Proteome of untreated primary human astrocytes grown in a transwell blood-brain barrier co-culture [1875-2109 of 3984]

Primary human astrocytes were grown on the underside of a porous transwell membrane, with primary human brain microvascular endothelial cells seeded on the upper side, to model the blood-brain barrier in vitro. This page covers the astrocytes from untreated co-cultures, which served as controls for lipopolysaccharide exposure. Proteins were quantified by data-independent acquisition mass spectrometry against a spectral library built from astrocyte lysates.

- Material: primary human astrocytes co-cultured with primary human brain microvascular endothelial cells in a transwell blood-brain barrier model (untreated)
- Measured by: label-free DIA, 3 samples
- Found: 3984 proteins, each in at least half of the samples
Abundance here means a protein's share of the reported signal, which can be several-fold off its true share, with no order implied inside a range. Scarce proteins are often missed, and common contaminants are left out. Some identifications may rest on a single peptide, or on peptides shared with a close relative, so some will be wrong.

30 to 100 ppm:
- AAGAB [Q6PD74]
- ABCC1 [P33527]
- ABCF3 [Q9NUQ8]
- ACIN1 [Q9UKV3]
- ACO1 [P21399]
- ACOT2/ACOT1 [P49753]
- ADD1 [P35611]
- AGPAT1 [Q99943]
- AHR [P35869]
- AK6 [Q9Y3D8]
- AKT1 [P31749]
- ALDH1B1 [P30837]
- ALG2 [Q9H553]
- ANKFY1 [Q9P2R3]
- AP1S2 [P56377]
- AP3M2 [P53677]
- ARFGEF1 [Q9Y6D6]
- ARL4C [P56559]
- ARMCX3 [Q9UH62]
- ASAP2 [O43150]
- ASL [P04424]
- ASMTL [O95671]
- ATAD1 [Q8NBU5]
- ATG3 [Q9NT62]
- ATL3 [Q6DD88]
- BBLN [Q9BUW7]
- BLVRB [P30043]
- BOP1 [Q14137]
- BPGM [P07738]
- BRK1 [Q8WUW1]
- CCDC47 [Q96A33]
- CCS [O14618]
- CDK4 [P11802]
- CHCHD6 [Q9BRQ6]
- CLDN6 [P56747]
- CLIC6/CLIC5 [Q96NY7]
- CLIP2 [Q9UDT6]
- CLPX [O76031]
- CNOT1 [A5YKK6]
- COA4 [Q9NYJ1]
- CPSF7 [Q8N684]
- CSTF1 [Q05048]
- CYB5B [O43169]
- DAP3 [P51398]
- DERA [Q9Y315]
- DFFA [O00273]
- DIAPH1 [O60610]
- DIS3 [Q9Y2L1]
- DKC1 [O60832]
- DKK3 [Q9UBP4]
- DLGAP4 [Q9Y2H0]
- DNAH9/DNAH17 [Q9NYC9]
- DNAJA3 [Q96EY1]
- DNAJC10 [Q8IXB1]
- DOHH [Q9BU89]
- DSP [P15924]
- ECE1 [P42892]
- EDC4 [Q6P2E9]
- EI24 [O14681]
- EIF1AX [P47813]
- EIF2A [Q9BY44]
- EIF2B5 [Q13144]
- EIPR1 [Q53HC9]
- ELMOD2 [Q8IZ81]
- ELOVL1 [Q9BW60]
- EMC3 [Q9P0I2]
- EMC7 [Q9NPA0]
- EPB41L3 [Q9Y2J2]
- EPS15L1 [Q9UBC2]
- EPS8L2 [Q9H6S3]
- ERH [P84090]
- FBN1 [P35555]
- FHOD1 [Q9Y613]
- FSTL1 [Q12841]
- GALNT7 [Q86SF2]
- GAR1 [Q9NY12]
- GIGYF2 [Q6Y7W6]
- GMPPA [Q96IJ6]
- GNL1 [P36915]
- GOLGA2 [Q08379]
- GSK3B [P49841]
- GSTK1 [Q9Y2Q3]
- GUK1 [Q16774]
- HLA-B [P01889]
- HOMER3 [Q9NSC5]
- HOPX [Q9BPY8]
- HSPA2 [P54652]
- HSPBP1 [Q9NZL4]
- HSPG2 [P98160]
- IDH3G [P51553]
- IDI1 [Q13907]
- IGBP1 [P78318]
- IGFBP7 [Q16270]
- IL18 [Q14116]
- IL6ST [P40189]
- ILVBL [A1L0T0]
- IPO5 [O00410]
- ITGB5 [P18084]
- ITM2B [Q9Y287]
- KPNA4 [O00629]
- LAMTOR1 [Q6IAA8]
- LDAH [Q9H6V9]
- LMAN2L [Q9H0V9]
- LMCD1 [Q9NZU5]
- LMO7 [Q8WWI1]
- LNPEP [Q9UIQ6]
- LPCAT1 [Q8NF37]
- LRRC8A [Q8IWT6]
- LRRFIP2 [Q9Y608]
- LSG1 [Q9H089]
- LUC7L2 [Q9Y383]
- MAP3K2 [Q9Y2U5]
- MCCC2 [Q9HCC0]
- MCM2 [P49736]
- MICOS13 [Q5XKP0]
- MRPL13 [Q9BYD1]
- MRPL2 [Q5T653]
- MRPL43 [Q8N983]
- MRPL50 [Q8N5N7]
- MRPS17 [Q9Y2R5]
- MRPS18B [Q9Y676]
- MYBBP1A [Q9BQG0]
- NAA50 [Q9GZZ1]
- NAT14 [Q8WUY8]
- NDUFA8 [P51970]
- NDUFAF2 [Q8N183]
- NDUFB8 [O95169]
- NDUFB9 [Q9Y6M9]
- NDUFS2 [O75306]
- NDUFS5 [O43920]
- NECAP2 [Q9NVZ3]
- NOC3L [Q8WTT2]
- NOP58 [Q9Y2X3]
- NOSIP [Q9Y314]
- NT5DC3 [Q86UY8]
- NTPCR [Q9BSD7]
- NUDT16 [Q96DE0]
- NUDT5 [Q9UKK9]
- NUDT9 [Q9BW91]
- NUP205 [Q92621]
- NUP35 [Q8NFH5]
- OPA1 [O60313]
- OSBPL8 [Q9BZF1]
- PBDC1 [Q9BVG4]
- PCNP [Q8WW12]
- PES1 [O00541]
- PFKM [P08237]
- PGM2 [Q96G03]
- PI4K2A [Q9BTU6]
- PIP4K2C [Q8TBX8]
- PKN1 [Q16512]
- PLBD2 [Q8NHP8]
- PLCB3 [Q01970]
- PNPT1 [Q8TCS8]
- POFUT1 [Q9H488]
- POLR2L [P62875]
- PPM1F [P49593]
- PPP3CB [P16298]
- PPP4R1 [Q8TF05]
- PRKAR2A [P13861]
- PRKRA [O75569]
- PRPF38A [Q8NAV1]
- PRPF40A [O75400]
- PTK7 [Q13308]
- PUM1 [Q14671]
- PXDN [Q92626]
- PXMP2 [Q9NR77]
- Q6ZSR9 – Uncharacterized protein FLJ45252
- QKI [Q96PU8]
- RAB8A [P61006]
- RAB9A [P51151]
- RABAC1 [Q9UI14]
- RABGAP1 [Q9Y3P9]
- RAI14 [Q9P0K7]
- RALA [P11233]
- RASA1 [P20936]
- RBM25 [P49756]
- RBM8A [Q9Y5S9]
- RBMS1 [P29558]
- RBX1 [P62877]
- RDH10 [Q8IZV5]
- RER1 [O15258]
- RETREG3 [Q86VR2]
- RILPL1 [Q5EBL4]
- RIN1 [Q13671]
- RPA1 [P27694]
- RRP9 [O43818]
- SCAMP2 [O15127]
- SEC24D [O94855]
- SEH1L [Q96EE3]
- SETD7 [Q8WTS6]
- SGPL1 [O95470]
- SH3GLB2 [Q9NR46]
- SLC35B2 [Q8TB61]
- SLIT1 [O75093]
- SLK [Q9H2G2]
- SMARCC2 [Q8TAQ2]
- SNTB2 [Q13425]
- SNX18 [Q96RF0]
- SOAT1 [P35610]
- SPRYD7 [Q5W111]
- SRSF4 [Q08170]
- STK17A [Q9UEE5]
- STK39 [Q9UEW8]
- STRN4 [Q9NRL3]
- SYNE2 [Q8WXH0]
- TBL2 [Q9Y4P3]
- TBL3 [Q12788]
- TEX264 [Q9Y6I9]
- TJP1 [Q07157]
- TLN2 [Q9Y4G6]
- TM7SF3 [Q9NS93]
- TMEM106B [Q9NUM4]
- TMEM147 [Q9BVK8]
- TOM1L2 [Q6ZVM7]
- TOMM70 [O94826]
- TP53BP1 [Q12888]
- TPP1 [O14773]
- TRIM22 [Q8IYM9]
- TRMT10C [Q7L0Y3]
- TSC22D1 [Q15714]
- UBE2D1 [P51668]
- UBE2H [P62256]
- UBXN1 [Q04323]
- UBXN4 [Q92575]
- UFM1 [P61960]
- VAMP7 [P51809]
- VBP1 [P61758]
- VKORC1L1 [Q8N0U8]
- VPS25 [Q9BRG1]
- VTI1B [Q9UEU0]
- WASH3P/WASH2P [C4AMC7]
- WASL [O00401]
- XPO7 [Q9UIA9]
- YTHDF3 [Q7Z739]